Title: hprS (Sensor histidine kinase HprS) in Escherichia coli [P76339]

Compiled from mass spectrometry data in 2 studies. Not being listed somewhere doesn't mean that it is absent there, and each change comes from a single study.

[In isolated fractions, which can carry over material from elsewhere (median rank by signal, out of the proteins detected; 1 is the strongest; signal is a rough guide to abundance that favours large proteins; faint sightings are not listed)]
cultured cells, membrane vesicles, gradient fraction 4 [no. 440 of 2000 (1 study)]
cultured cells, membrane vesicles, gradient fraction 3 [no. 420 of 1600 (1 study)]
cultured cells, membrane vesicles, gradient fraction 5 [no. 490 of 2000 (1 study)]
cultured cells, membrane vesicles, gradient fraction 6 [no. 590 of 2000 (1 study)]
cultured cells, protein aggregates [no. 710 of 2400 (1 study)]

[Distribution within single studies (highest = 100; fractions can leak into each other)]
fractions of cultured cells: membrane vesicles, gradient fraction 4 100, membrane vesicles, gradient fraction 3 89, membrane vesicles, gradient fraction 5 83, membrane vesicles, gradient fraction 6 63, down to membrane vesicles 31